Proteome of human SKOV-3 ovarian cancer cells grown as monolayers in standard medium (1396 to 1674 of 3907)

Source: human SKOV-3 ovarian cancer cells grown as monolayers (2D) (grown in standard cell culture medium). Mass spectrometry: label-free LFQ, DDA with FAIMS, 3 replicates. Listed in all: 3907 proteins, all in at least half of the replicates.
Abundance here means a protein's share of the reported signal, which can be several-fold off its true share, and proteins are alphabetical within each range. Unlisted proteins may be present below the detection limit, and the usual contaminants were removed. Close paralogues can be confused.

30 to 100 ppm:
  AAMDC
  ABI2
  ACACA
  ACADVL
  ACOT13
  ADI1
  ADRM1
  ADSL
  AGFG1
  AHSA1
  ALDH3A1
  ALDH9A1
  ANXA6
  APEH
  APLP2
  ARL6IP4
  ATAD2
  ATP5PB
  ATP6V1B2
  ATP6V1E1/ATP6V1E2
  BAG6
  BCAS2
  BLMH
  CAPN1
  CASP3
  CBL
  CD47
  CDK11B/CDK11A
  CDKN2AIP
  CGGBP1
  CHAMP1
  CHCHD6
  CHMP1A
  CHMP2B
  CHP1
  CHTOP
  CNP
  COL4A2
  COLGALT1
  COMMD8
  COPS2
  COPS3
  COPS8
  CP
  CTBP1
  CTNNB1
  CTSL
  CTSZ
  CYC1
  CYFIP1
  DCPS
  DDAH2
  DDX24
  DDX54
  DHX36
  DIABLO
  DKC1
  DLAT
  DNAJA3
  DUS3L
  EIF2A
  EIF3F
  EIF3H
  EIF3L
  EPB41L1
  EPN1
  ERGIC3
  ERLIN2
  ETF1
  EXOSC10
  EXOSC6
  FARSA
  FERMT2
  FKBP15
  FLOT1
  FMR1
  GATAD2A
  GDI1
  GFUS
  GIGYF2
  GMFB
  GNB2
  GNL3
  GOLGA2
  GOLM1
  GPKOW
  GRIPAP1
  GRWD1
  GSDMD
  GTF2I
  GTPBP4
  GULP1
  HADH
  HDAC2
  HEXB
  HIBCH
  HSD17B10
  HSPG2
  HTATSF1
  IGBP1
  INCENP
  IRF2BP2
  IRF2BPL
  ITPA
  ITPK1
  JUNB
  KGD4
  KIF2C
  KIF4A
  KIFC1
  KLC2
  KPNA4
  KRAS
  LSM2
  LUC7L3
  LYAR
  LYPLA1
  MAPK3
  MAPT
  MARCKS
  MCMBP
  MCTS1
  MDC1
  MICALL1
  MPHOSPH10
  MRE11
  MRPL13
  MRPL15
  MRPL38
  MRPL45
  MRPL53
  MRPS18A
  MRTO4
  MTREX
  NAPG
  NAT10
  NCAPH
  NCBP2
  NDC80
  NDUFA10
  NDUFB10
  NDUFB9
  NDUFS8
  NDUFV1
  NELFE
  NFKB2
  NIBAN1
  NOL3
  NOMO1/NOMO3/NOMO2
  NOP53
  NPC2
  NR2C2AP
  NRDC
  NT5E
  NUP43
  NUP93
  OAT
  OGT
  OPA1
  P3H1
  P4HA2
  PALM
  PARD3
  PCYT1A
  PEF1
  PEPD
  PFDN4
  PHLDB1
  PIN4
  PITHD1
  PMVK
  PNP
  POLR2B
  PPFIA1
  PPIC
  PPIF
  PPIL1
  PPIL4
  PPL
  PPM1A
  PPME1
  PPP1CA
  PPP1R11
  PPP1R18
  PPP1R2/PPP1R2B
  PPP2R5D
  PPP6R3
  PPT1
  PRMT5
  PRPF19
  PRPF40A
  PSMA4
  PSMB5
  PTGIS
  RAB11FIP1
  RAB11FIP5
  RAB14
  RAB1B
  RAB21
  RAB3GAP1
  RAB6A
  RAPH1
  RAVER1
  RBM22
  RBM27
  RBMS1
  REXO2
  RIPK1
  RNF126
  RNF20
  RNF40
  ROCK1
  RPRD1A
  RRP1
  RTF1
  RTN1
  SAE1
  SAP30BP
  SAR1A
  SART3
  SCAF11
  SCAMP1
  SCFD1
  SDF4
  SEC24C
  SEC62
  SEPTIN8
  SLAIN2
  SLC25A3
  SLC2A1
  SLC30A1
  SMARCA4
  SMCHD1
  SMN1
  SNRNP200
  SNRPB2
  SNX5
  SORBS3
  SPECC1
  SPECC1L
  SPR
  SRPK1
  SRPRA
  SRSF10
  SRSF11
  SRSF5
  SSU72
  STRN4
  STX7
  SUCLG2
  SULT1A4/SULT1A3/SULT1A1/…
  SYNJ2
  SZRD1
  TACO1
  TAPBP
  TCERG1
  THUMPD1
  TIMM44
  TIMM9
  TJP2
  TPP2
  TRAP1
  TRIP6
  TWF1
  UBE2C
  UBQLN4
  UBXN4
  UCHL3
  UFL1
  UTP18
  WBP11
  WDR33
  WDR5
  WDR74
  XRCC1
  YY1
  ZC3H18
  ZFP36L1
  ZPR1